**BLTP3A Bridge-like lipid transfer protein family member 3A in Homo sapiens**

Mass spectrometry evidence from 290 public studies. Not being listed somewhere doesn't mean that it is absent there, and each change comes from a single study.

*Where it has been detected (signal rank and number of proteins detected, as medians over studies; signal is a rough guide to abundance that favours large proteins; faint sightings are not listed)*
- AMO-1 cells  #78 of 5300 (1 study)
- MD55A3 cells  #130 of 7700 (1 study)
- COR-L24 cells  #140 of 8500 (1 study)
- PEO1 cells  #160 of 6300 (1 study)
- OV231 cells  #200 of 7200 (1 study)
- Ewing sarcoma cells  #200 of 7300 (1 study)
- fibroblasts  #170 of 4700 (3 studies, 100 to 5100)
- VCaP cells  #220 of 7100 (1 study)
- circulating osteoprogenitor cells  #140 of 2900 (1 study)
- medulla oblongata  #160 of 2900 (1 study)
- ALL-SIL cells  #190 of 3300 (1 study)
- iPSC-derived myoblasts  #280 of 5700 (1 study)
- OV81.2 cells  #310 of 7200 (1 study)
- JeKo-1 cells  #290 of 5500 (1 study)
- SU.86.86 cells  #600 of 7900 (1 study)
- chorionic villi  #270 of 1500 (1 study)
- A549-ACE2 cells  #580 of 5700 (1 study)
- iPSC-derived neural stem cells (Homo sapiens with Dengue virus)  #310 of 1500 (1 study)
- PSN1 cells  #760 of 8900 (1 study)
- iPSC-derived neural stem cells  #320 of 1500 (1 study)
- PL45 cells  #430 of 2500 (1 study)
- bone marrow plasma cells  #520 of 2800 (1 study)
- iPSC-derived neural stem cells (Homo sapiens with Zika virus)  #380 of 1500 (1 study)
- NCI-H292 cells  #800 of 6000 (1 study)
- hESC-derived organoids  #920 of 7200 (1 study)
- Merkel cell carcinoma xenograft tumor (Homo sapiens with Mus musculus)  #1400 of 11000 (1 study)
- TT cells  #1600 of 8100 (1 study)
- U937 cells  #1400 of 5400 (6 studies, 350 to 4200)
- SW1463 cells  #1900 of 8600 (1 study)
- A549-ACE2 cells (Homo sapiens with Severe acute respiratory syndrome-related coronavirus)  #1600 of 5700 (1 study)
- A2780 cells  #1900 of 7600 (2 studies, 660 to 3200)
- D283 Med cells  #2200 of 9600 (1 study)
- NCI-H929 cells  #2200 of 8500 (1 study)
- LNCaP-abl cells  #1000 of 1900 (1 study)
- adrenal gland  #1900 of 6300 (1 study)
- OVCAR-8 cells  #2000 of 6300 (2 studies, 200 to 3800)
- EGI-1 cells  #2000 of 5800 (1 study)
- GSC456 glioblastoma stem cells  #2300 of 7000 (1 study)
- kidney tubules  #2000 of 5000 (1 study)
- SK-N-BE(2) cells  #2100 of 5600 (1 study)
- OVCAR-3 cells  #2700 of 8700 (2 studies, 190 to 5200)
- SKOV3-IP1 cells  #2300 of 6300 (1 study)
- KBM-7 cells  #2500 of 7500 (1 study)
- JJN-3 cells  #2700 of 8400 (1 study)
- HL-60 cells  #2000 of 4800 (2 studies, 280 to 3800)
- RC-K8 cells  #2600 of 7800 (1 study)
- skin fibroblasts  #2500 of 6700 (2 studies, 100 to 4800)
- iPSC-derived cardiomyocytes  #2800 of 8500 (2 studies, 850 to 4700)
- OCI-AML2 cells  #2200 of 5200 (2 studies, 230 to 4200)
- PC-3 cells  #2600 of 7100 (2 studies, 110 to 5100)
- induced neurons  #2800 of 8100 (2 studies, 1900 to 3700)
- MM.1S cells  #2600 of 6400 (4 studies, 50 to 3800)
- MDA-MB-468 cells  #3000 of 8800 (2 studies, 2200 to 3700)
- embryoid bodies  #2700 of 7200 (1 study)
- Caco-2 cells  #2500 of 6000 (4 studies, 940 to 3400)
- SK-N-BE(2) cells (Homo sapiens with Human alphaherpesvirus 3)  #2400 of 5600 (1 study)
- RKO cells  #2600 of 6500 (6 studies, 790 to 4800)
- glioblastoma cells  #2700 of 6900 (2 studies, 880 to 4500)
- lung  #2700 of 6700 (2 studies, 140 to 5200)
- hCMEC/D3 cells  #1900 of 3200 (1 study)
- MV4-11 cells  #2500 of 6000 (5 studies, 110 to 4700)
- ovarian clear cell carcinoma cells  #2600 of 6100 (1 study)
- prefrontal cortex  #3100 of 8500 (1 study)
- BT-20 cells  #3000 of 8100 (1 study)
- NCI-H2030 cells  #2700 of 6200 (1 study)
- SK-MEL-28 cells  #3600 of 11000 (1 study)
- blood platelets  #2200 of 4100 (1 study)
- sperm  #2500 of 5000 (3 studies, 1600 to 5600)
- AML cells  #2900 of 6600 (1 study)
- 22Rv1 cells  #2400 of 4800 (2 studies, 1300 to 3600)
- Huh7 cells  #3200 of 8300 (4 studies, 1900 to 4700)
- Kasumi-1 cells  #2600 of 5200 (2 studies, 1400 to 3700)
- MIA PaCa-2 cells  #2900 of 6500 (4 studies, 1200 to 3900)
- microglia  #3000 of 7200 (1 study)
- DLD-1 cells  #3200 of 7800 (4 studies, 140 to 4600)
- monocyte-derived macrophages  #2800 of 5700 (4 studies, 240 to 3800)
- U2OS cells  #3000 of 6700 (9 studies, middle half 2000 to 3800)
- LS180 cells  #3900 of 11000 (1 study)
- Caco-2 cells (Homo sapiens with Severe acute respiratory syndrome coronavirus 2)  #3200 of 7400 (1 study)
- iPSC-derived cortical neurons  #2600 of 4600 (1 study)
- glioma stem cells  #3200 of 6800 (2 studies, 110 to 6300)
- iPSC-derived microglia  #3200 of 6700 (2 studies, 2200 to 4200)
- HEK293T cells  #3400 of 7300 (13 studies, middle half 2500 to 4700)
- low-grade serous ovarian cancer cells  #2300 of 3400 (1 study)
- cancer cell lines  #3400 of 7300 (1 study)
- H460 cells  #3200 of 6500 (1 study)
- A549 cells  #3400 of 7200 (5 studies, 540 to 6300)
- KG-1a cells  #3100 of 6000 (1 study)
- pancreatic cancer cells  #3200 of 6300 (1 study)
- RS4;11 cells  #3200 of 5800 (1 study)
- MCF7 cells  #3400 of 6600 (7 studies, 740 to 5100)
- OCI-Ly1 cells  #3700 of 7900 (1 study)
- ERα-CALUX cells  #2900 of 4700 (1 study)
- KYSE-270 cells  #3900 of 8300 (1 study)
- K562 cells  #3500 of 6500 (12 studies, middle half 1900 to 3700)
- trophectoderm-like cells  #4000 of 8600 (1 study)
- THP-1 macrophages  #3200 of 5500 (3 studies, 1700 to 4500)
- HCT116 cells  #3700 of 7400 (9 studies, middle half 3100 to 4100)
- Ishikawa cells  #3600 of 6800 (1 study)
- MEG-01 cells  #3800 of 7400 (1 study)
- HEL cells  #3300 of 5500 (1 study)
- foreskin fibroblasts  #3900 of 7200 (1 study)
- Calu-3 cells (Homo sapiens with Severe acute respiratory syndrome coronavirus 2)  #3900 of 7400 (3 studies, 3400 to 4400)
- ovarian tumor  #4100 of 8100 (2 studies, 2000 to 6200)
- HMC3 cells  #4100 of 8100 (2 studies, 3200 to 5000)
- HEK293 cells  #3900 of 7200 (14 studies, middle half 1900 to 4500)
- Calu-3 cells  #4000 of 7400 (2 studies, 3800 to 4200)
- HepG2 cells  #4200 of 8000 (8 studies, middle half 4000 to 4500)
- KG-1 cells  #3700 of 6000 (1 study)
- SNU-C5 cells (Homo sapiens with Escherichia coli)  #4500 of 9100 (1 study)
- iPSC-derived macrophages  #4500 of 9100 (1 study)
- MCF7 and T47D cells  #4100 of 7400 (1 study)
- HCCLM3 cells  #3600 of 5800 (1 study)
- U251 cells  #3800 of 6500 (2 studies, 2700 to 5000)
- UT-7 cells  #3700 of 5900 (1 study)
- ML-2 cells  #3700 of 5800 (1 study)
- Jurkat cells  #4200 of 7600 (6 studies, 3400 to 5200)
- THP-1 cells  #3800 of 6100 (7 studies, 1300 to 4000)
- SKM-1 cells  #3700 of 6000 (1 study)
- HT-29 cells  #4700 of 9100 (3 studies, 3400 to 5200)
- 1321N1 cells  #5100 of 11000 (1 study)
- TEX cells  #4100 of 6800 (1 study)
- SNU-C5 cells  #4400 of 8000 (1 study)
- A673 cells  #4000 of 6300 (1 study)
- iPSC-derived neuronal cells  #4400 of 7600 (1 study)
- induced hepatocytes  #3800 of 5900 (1 study)
- induced pluripotent stem cells  #4500 of 8000 (7 studies, 1400 to 5300)
- ME-1 cells  #3800 of 5800 (1 study)
- SW480 cells  #4700 of 8500 (2 studies, 4000 to 5300)
- valve interstitial cells  #4400 of 7600 (1 study)
- SET-2 cells  #3900 of 5900 (1 study)
- MOLM-13 cells  #3900 of 5800 (3 studies, 260 to 3900)
- SUM159PT cells  #3800 of 5500 (3 studies, 950 to 4400)
- Hs 578T cells  #3800 of 5500 (1 study)
- A549 cells (Homo sapiens with Influenza A virus)  #4700 of 8600 (3 studies, 1400 to 5700)
- HT-1080 cells  #4800 of 8900 (1 study)
- iPSC-derived neurons  #4600 of 8100 (3 studies, 4400 to 5100)
- MOLT-4 cells  #4000 of 6100 (1 study)
- MEL202 R625G-DEG cells  #4600 of 7900 (1 study)
- iPSC-derived retinal pigment epithelium  #4500 of 7600 (1 study)
- A375 cells  #4200 of 6600 (2 studies, 2900 to 5600)
- PLB-985 cells  #4000 of 5900 (1 study)
- NB4 cells  #4000 of 6000 (1 study)
- peripheral blood leukemia cells  #3900 of 5600 (1 study)
- embryonic stem cells  #5000 of 9000 (3 studies, 4000 to 5700)
- LNCaP cells  #4600 of 7600 (2 studies, 3200 to 5900)
- PL-21 cells  #4000 of 5700 (1 study)
- HAP1 cells  #4500 of 7200 (7 studies, 2900 to 4900)
- MDA-MB-231 cells  #4500 of 7300 (8 studies, middle half 2100 to 5000)
- MFM223 and MDA-MB-231 cells  #4400 of 6900 (1 study)
- THP-1 macrophages (Homo sapiens with Vaccinia virus)  #4500 of 7200 (1 study)
- EOL-1 cells  #4100 of 5900 (1 study)
- Mono-Mac-6 cells  #4100 of 6000 (1 study)
- Huh7 cells (Homo sapiens with MERS coronavirus)  #4400 of 6900 (1 study)
- Flp-In T-REx 293 cells  #4900 of 8300 (1 study)
- T47D cells  #4300 of 6400 (2 studies, 4100 to 4600)
- GP2d cells  #4400 of 6700 (1 study)
- KCNR cells  #5100 of 8700 (1 study)
- melanoma cells  #4700 of 7400 (1 study)
- prostate cancer cells  #5400 of 9600 (1 study)
- K029A cells  #4500 of 6600 (1 study)
- LPS141 cells  #4500 of 6600 (1 study)
- iPSC-derived cardiac cells  #4600 of 6800 (1 study)
- fibroblasts (Homo sapiens with human cytomegalovirus)  #4500 of 6600 (1 study)
- iPSC-derived astrocytes (Homo sapiens with JC polyomavirus)  #4900 of 7600 (1 study)
- skin organoid epidermis  #4700 of 7100 (1 study)
- DAOY cells  #4700 of 7000 (1 study)
- SW620 cells  #5000 of 7900 (1 study)
- MAST109 cells  #5300 of 8700 (1 study)
- LP-1 cells  #5200 of 8100 (1 study)
- OPM-2 cells  #5200 of 8100 (1 study)
- mesangial cells  #4800 of 6800 (1 study)
- SH-SY5Y cells  #5600 of 9400 (5 studies, 4300 to 6100)
- HFFF-TERT fibroblasts (Homo sapiens with Human betaherpesvirus 5)  #5100 of 7800 (1 study)
- iPSC-derived neural cells  #5300 of 8300 (1 study)
- T-REx-293 cells  #5600 of 8900 (1 study)
- ARPE-19 cells  #5400 of 8300 (1 study)
- T-ALL cells  #5200 of 7500 (1 study)
- fibroblasts (Homo sapiens with Murine respirovirus)  #5100 of 7300 (1 study)
- lymphoma cell lines  #5800 of 9100 (1 study)
- Flp-In 293 cells  #5300 of 7700 (1 study)
- SEM cells  #5500 of 8100 (1 study)
- IMR-90 cells  #5700 of 8500 (1 study)
- Mast97 cells  #5800 of 8700 (1 study)
- lentoid bodies  #6000 of 8700 (1 study)
- NCI-H660 cells  #6300 of 9500 (1 study)

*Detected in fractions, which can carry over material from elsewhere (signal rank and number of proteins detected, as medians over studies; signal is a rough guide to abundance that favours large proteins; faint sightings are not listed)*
- iPSC-derived motor neurons, synaptosomes  #78 of 3300 (1 study)
- MDA-MB-231 cells, mitochondria  #110 of 2100 (1 study)
- T47D cells, mitochondria  #120 of 2100 (1 study)
- AMO-1 cells, cell surface  #360 of 3400 (1 study)
- MCF-12F cells, mitochondria  #400 of 2100 (1 study)
- engineered vascular tissue, ECM-enriched extract (guanidine)  #1200 of 7800 (1 study)

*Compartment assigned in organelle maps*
- cytosol (UniProt gives late endosome)  SGBS adipocytes

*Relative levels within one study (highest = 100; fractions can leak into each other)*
- HCC1419 cells 100, T47D cells 88, CAL-51 cells 76, BT-20 cells 71, down to HCC38 cells 42
- RKO cells 100, induced pluripotent stem cells 43, HT-29 cells 31
- fractions of neural stem cells: nucleus 100, whole 20, cytosol 16

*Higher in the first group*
- PR8 virus with NS1 F103/M106 infection vs mock — human A549 cells — 3.7× (n=6)
- IFN-beta deltaS13 10x vs mock — human A549 lung epithelial cells carrying an ISG15-promoter Renilla reporter (AIR cells) — 1.9× (n=3)
- SARS-CoV-2 infection (24 h) vs mock — human Calu-3 cells — 1.4× (n=3)
- cortical organoids (IDMA medium) vs undifferentiated iPSCs — 10-week cortical organoids differentiated from human induced pluripotent stem cells vs human induced pluripotent stem cells (UCLiOO017-A-1 line) — 2.1× (n=3)
- cortical organoids (BrainPhys medium) vs undifferentiated iPSCs — 10-week cortical organoids differentiated from human induced pluripotent stem cells vs human induced pluripotent stem cells (UCLiOO017-A-1 line) — 1.7× (n=3)
- 14 days of differentiation (PBS) vs undifferentiated — human neural stem cells differentiated in culture for 14 days vs human neural stem cells in culture — 1.5× (n=3)
- Barth syndrome vs non-failing donors — left ventricular heart tissue of humans — 1.6× (n=13)
- COX6B1 knockout vs wild type — human HEK293 cells — 1.5× (n=3)
- ATP5F1B knockout vs wild type — human HEK293 cells — 1.6× (n=3)
- serum starvation (0.01% FBS, 1 day) vs complete medium — proliferative early-passage human IMR90 lung fibroblasts — 2.2× (n=3)
- induced hepatocytes vs iPSCs, both control — induced hepatocytes differentiated from human iPSCs in culture vs human induced pluripotent stem cells — 2.5× (n=5)
- Ngn2-induced neurons (18 days) vs hiPSCs — human hiPSC-derived Ngn2-induced neurons vs human hiPSCs — 3.8× (n=2)
- day 6 vs day 0 of neuronal differentiation — H9 human embryonic stem cells differentiating into induced neurons by NGN2 induction — 1.3× (n=2)
- day 8 vs day 0 of neuronal differentiation — H9 human embryonic stem cells differentiating into induced neurons by NGN2 induction — 1.4× (n=2)
- day 10 vs day 0 of neuronal differentiation — H9 human embryonic stem cells differentiating into induced neurons by NGN2 induction — 1.3× (n=2)
- day 7 of neuronal induction vs undifferentiated iPSCs — human iPSC-derived cells carrying doxycycline-inducible NGN2, cultured feeder-free — 1.9× (n=3)
- day 14 of neuronal induction vs undifferentiated iPSCs — human iPSC-derived cells carrying doxycycline-inducible NGN2, cultured feeder-free — 2.5× (n=3)
- iPSC 201B7 vs parental dermal fibroblasts — human induced pluripotent stem cells 201B7 vs human dermal fibroblasts HDF1388 in culture — 1.9× (n=3)
- day 7 of neuronal differentiation vs undifferentiated iPSCs — human KOLF2.1J iPSCs differentiated into neurons in culture — 1.6× (n=5)
- day 10 of neuronal differentiation vs undifferentiated iPSCs — human KOLF2.1J iPSCs differentiated into neurons in culture — 1.6× (n=5)
- day 14 of neuronal differentiation vs undifferentiated iPSCs — human KOLF2.1J iPSCs differentiated into neurons in culture — 1.7× (n=5)
- day 21 of neuronal differentiation vs undifferentiated iPSCs — human KOLF2.1J iPSCs differentiated into neurons in culture — 2× (n=5)
- day 28 of neuronal differentiation vs undifferentiated iPSCs — human KOLF2.1J iPSCs differentiated into neurons in culture — 2.8× (n=5)
- tamoxifen-resistant (TAMR) vs parental, both serum-starved and unstimulated — human MCF7 breast cancer cells — 1.7× (n=3)
- BCL2 inhibitor (72 h) vs DMSO — human high-grade serous ovarian cancer cells — 1.9× (n=3)
- PC3 prostate cancer cells vs benign RWPE-1 cells, both in MEM — human PC3 prostate cancer cells vs human RWPE-1 benign prostate epithelial cells — 3.3× (n=3)
- day 18 vs day 0 of neuronal induction, 3D culture — human ReNcell neural stem cells differentiated into neurons — 1.8× (n=2)
- rosiglitazone vs DMSO (4 days) — in vitro differentiated human SGBS adipocytes — 1.7× (n=4)
- 10 µM TBBPS vs DMSO (4 days) — in vitro differentiated human SGBS adipocytes — 1.7× (n=4)
- 10 µM TCBPS vs DMSO (4 days) — in vitro differentiated human SGBS adipocytes — 1.6× (n=4)
- rosiglitazone vs DMSO (8 days) — in vitro differentiated human SGBS adipocytes — 2× (n=3); this study has 2 more such comparisons
- 2 days after wounding vs 1 day after wounding — full-thickness skin biopsies from leg wounds of healthy older adults — 1.3× (n=14)
- 7 days after wounding vs 1 day after wounding — full-thickness skin biopsies from leg wounds of healthy older adults — 1.5× (n=14)
- heat-inactivated MVA (12 h) vs mock-infected (12 h) — PMA-differentiated human THP-1 macrophages — 1.3× (n=2)
- CPSF6 knockdown vs non-silencing control, both at 37 °C — human U-2 OS osteosarcoma cells — 2.6× (n=4)
- CPSF6 knockdown vs non-silencing control, both at 32 °C — human U-2 OS osteosarcoma cells — 1.8× (n=4)
- CPSF6 knockdown vs non-silencing control, both at 39 °C — human U-2 OS osteosarcoma cells — 2.8× (n=4)
- 32 °C vs 37 °C in non-silencing control cells — human U-2 OS osteosarcoma cells — 1.6× (n=4)

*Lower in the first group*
- doxycycline-induced EWSR1-FLI1 knockdown vs untreated — human EW-7 Ewing sarcoma cells with doxycycline-inducible EWSR1-FLI1 shRNA — 1.5× (n=3)
- 5 µM FRB44 vs untreated — patient-derived GNS166 glioma stem cells cultured as adherent neural stem cell cultures — 1.7× (n=4)
- 5 µM FRB56 vs untreated — patient-derived GNS166 glioma stem cells cultured as adherent neural stem cell cultures — 1.8× (n=4)
- MG132 vs DMSO in cysteine-free medium — human HEK293T cells — 1.8× (n=4)
- RSL3 vs vehicle (DMSO) — human HT-1080 fibrosarcoma cells — 1.3× (n=3)
- ML792 (400 nM, 48 h) vs DMSO vehicle — human ChiPS4 induced pluripotent stem cells — quantified only in DMSO 0 h (n=4)
- passage 0 vs day 17 of differentiation — human induced pluripotent stem cells differentiated into keratinocytes in culture — 1.5× (n=5)
- chronic BRAF-inhibitor resistant vs parental, both DMSO-treated — human K029A melanoma cells — 2.9× (n=3)
- 10 µM TBBPA vs DMSO (8 days) — in vitro differentiated human SGBS adipocytes — 1.5× (n=4)
- MPP8 knockout vs non-targeting control — human SK-N-BE2 neuroblastoma cells expressing Cas9 — quantified only in NTC control (n=3)
- H2O2 (60 min) vs untreated — chromatin fraction of human U2OS cells — 2.5× (n=4)

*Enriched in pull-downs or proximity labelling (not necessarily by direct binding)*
- BLTP3A-V5 pull-down vs untagged parental control pull-down — anti-V5 pull-downs from human A549 cells — 48× (n=3)
- RAF1 catalytic domain-TurboID vs GFP-TurboID, both serum starved for 20 h — streptavidin pull-downs of biotinylated proteins from human cells with doxycycline-inducible TurboID fusions — 2.2× (n=3)
- PIH1D1 BioID vs EGFP BioID, with FBS — streptavidin pull-downs of BioID-labelled proteins from human Flp-In T-REx 293 cells — 2.4× (n=3)
- FLAG-TurboID-UPF1 vs FLAG-TurboID alone, in SMG7 knockout cells — streptavidin pull-downs of biotinylated proteins from human Flp-In T-REx 293 cells expressing FLAG-TurboID constructs — quantified only in UPF1 SMG7 KO (n=3)
- FLAG-TurboID-UPF1 vs FLAG-TurboID alone, in SMG7 knockout cells with SMG5 knockdown — streptavidin pull-downs of biotinylated proteins from human Flp-In T-REx 293 cells expressing FLAG-TurboID constructs — quantified only in UPF1 KO+SMG5 KD (n=3)
- TurboID-SCAPER pull-down vs untagged cells, both with combretastatin A4 — streptavidin pull-downs of biotinylated proteins from human Flp-In T-REx HEK293 cells — 3.3× (n=2)
- APEX2-ULK1 vs APEX2 alone, both with non-targeting siRNA — APEX2 proximity-labelling streptavidin pull-downs from human HEK293 Flp-In T-REx cells — 4.1× (n=3)
- APEX2-ULK1 vs APEX2 alone, both with FIP200 siRNA — APEX2 proximity-labelling streptavidin pull-downs from human HEK293 Flp-In T-REx cells — 2.8× (n=3)
- TurboID-TMEM192 vs cytosolic TurboID-NES, both after starvation and replenishment — streptavidin pull-downs of biotinylated proteins from human Flp-In T-REx 293 cells expressing TurboID fusions — 5.9× (n=3)
- TurboID-RNF10 (24 h) pull-down vs TurboID-eGFP (6 h induction) pull-down — streptavidin pull-downs of biotinylated proteins from human HEK293 Flp-In cells expressing TurboID-RNF10 vs streptavidin pull-downs of biotinylated proteins from human HEK293 Flp-In cells expressing TurboID-eGFP — 2.2× (n=3)
- BioID2-LRRK2 pull-down vs BioID2 tag alone — BioID2 streptavidin pull-downs from human HEK293T cells — quantified only in BioID2-LRRK2 (n=9)
- APEX2-ULK1 wild type vs APEX2 alone, both tethered to mitochondria — APEX2 proximity-labelling streptavidin pull-downs from human U2OS Flp-In T-REx cells expressing mitochondria-anchored FRB-FIS1 — 3.3× (n=3)

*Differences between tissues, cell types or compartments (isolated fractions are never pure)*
- fibroblasts vs iPSCs — Homo sapiens — 1.4× lower (n=3)
- nucleus vs whole cell input — human neural stem cells — 5× higher (n=4)
- nucleus vs cytosol — human neural stem cells — 5.9× higher (n=4)
- RKO cells vs iPSCs — Homo sapiens — 2.3× higher (n=3)

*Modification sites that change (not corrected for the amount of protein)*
- S1087 phosphorylation (Q6BDS2): 10% serum (10 min) vs untreated — human cardiac myocytes (HCM) in culture — 6.7× higher (n=4)
- S1087 phosphorylation (Q6BDS2): 10% serum (10 min) vs untreated — human DLD-1 cells — 5.4× higher (n=4)
- S1087 phosphorylation (Q6BDS2): 10% serum (10 min) vs untreated — human ML-1 cells — 3.1× higher (n=4)
- S1103 phosphorylation (Q6BDS2): CT45 siRNA vs control siRNA, untreated — human 59M ovarian cancer cells — 3× higher (n=4)
- S1103 phosphorylation (Q6BDS2): CT45 siRNA vs control siRNA, carboplatin — human 59M ovarian cancer cells — 1.7× higher (n=4)
- S1103 phosphorylation (Q6BDS2): 30 min anti-IgM stimulation vs unstimulated, both with DMSO solvent — human BL-2 Burkitt lymphoma cells — 1.3× lower (n=2)
- S1103 phosphorylation (Q6BDS2): cisplatin for 24 h vs untreated, V5 control cells — human OVCAR5 ovarian cancer cells — 2.1× higher (n=4)
- S1103 phosphorylation (Q6BDS2): cisplatin for 24 h vs untreated, V5-CT45 cells — human OVCAR5 ovarian cancer cells — 2.5× higher (n=4)
- S1103 phosphorylation (Q6BDS2): DYRK1B-SFB overexpression (doxycycline, 36 h) vs DYRK1B control line — human RPE1 epithelial cells — 1.6× higher (n=2)
- S1103 phosphorylation (Q6BDS2): DYRK1A knockdown (doxycycline 72 h) vs same cells without doxycycline — human U251 glioblastoma cells carrying doxycycline-inducible shRNA — 1.7× lower (n=4)
- S1106 phosphorylation (Q6BDS2): CT45 siRNA vs control siRNA, untreated — human 59M ovarian cancer cells — 3.8× higher (n=4)
- S1106 phosphorylation (Q6BDS2): CT45 siRNA vs control siRNA, carboplatin — human 59M ovarian cancer cells — 1.6× higher (n=4)
- S1106 phosphorylation (Q6BDS2): CRP-XL (10 µg/ml, 5 min) vs resting — washed blood platelets from healthy adult volunteers — 1.5× lower (n=5)
- S1106 phosphorylation (Q6BDS2): 10% serum (10 min) vs untreated — human BT-474 cells — 3.2× higher (n=4)
- S1106 phosphorylation (Q6BDS2): activation for 18 h vs unstimulated — human Jurkat T cells — 2.1× lower (n=3)
- S1106 phosphorylation (Q6BDS2): cisplatin for 24 h vs untreated, V5 control cells — human OVCAR5 ovarian cancer cells — 1.6× higher (n=4)
- S1106 phosphorylation (Q6BDS2): cisplatin for 24 h vs untreated, V5-CT45 cells — human OVCAR5 ovarian cancer cells — 1.6× higher (n=4)
- S1114 phosphorylation (Q6BDS2): 30 min anti-IgM stimulation vs unstimulated, both with DMSO solvent — human BL-2 Burkitt lymphoma cells — 1.8× lower (n=2)
- S432 phosphorylation (Q6BDS2): 30 min anti-IgM stimulation vs unstimulated, both with DMSO solvent — human BL-2 Burkitt lymphoma cells — 1.6× higher (n=2)
- S444 phosphorylation (Q6BDS2): 10% serum (10 min) vs untreated — human DLD-1 cells — 7.1× lower (n=4)
- S444 phosphorylation (Q6BDS2): LB-100 (4 µM, 12 h) vs untreated — human SW-480 colorectal adenocarcinoma cells — 2.3× higher (n=4)
- S921 phosphorylation (Q6BDS2): MRTX1257 (24 h) vs DMSO — human MIA PaCa-2 pancreatic cancer cells — 1.6× higher (n=4)
- S922 phosphorylation (Q6BDS2): cisplatin for 24 h vs untreated, V5 control cells — human OVCAR5 ovarian cancer cells — 1.7× higher (n=4)
- S928 phosphorylation (Q6BDS2): CT45 siRNA vs control siRNA, untreated — human 59M ovarian cancer cells — 1.9× higher (n=4)
- S928 phosphorylation (Q6BDS2): MRTX1257 (24 h) vs DMSO — human MIA PaCa-2 pancreatic cancer cells — 1.4× higher (n=4)
- S988 phosphorylation (Q6BDS2): 10% serum (10 min) vs untreated — human DLD-1 cells — 7.5× lower (n=4)
- S988 phosphorylation (Q6BDS2): 10% serum (10 min) vs untreated — human HaCaT cells — 49× lower (n=4)
- S988 phosphorylation (Q6BDS2): vvDD-IL2 vaccinia virus infection vs mock — human PANC-1 pancreatic carcinoma cells — 1.4× lower (n=4)
- S988 phosphorylation (Q6BDS2): LB-100 (4 µM, 12 h) vs untreated — human SW-480 colorectal adenocarcinoma cells — 2.2× higher (n=4)
- T1101 and/or S1106 phosphorylation (Q6BDS2): 2 µM rosiglitazone vs solvent control — differentiated human SGBS adipocytes at day 12 — quantified only in rosiglitazone (n=4)
- T282 phosphorylation (Q6BDS2): 10% serum (10 min) vs untreated — human BT-474 cells — 5.6× higher (n=4)
- T282 phosphorylation (Q6BDS2): 10% serum (10 min) vs untreated — human cardiac myocytes (HCM) in culture — 4.3× higher (n=4)
- T282 phosphorylation (Q6BDS2): 10% serum (10 min) vs untreated — human DLD-1 cells — 4.1× higher (n=4)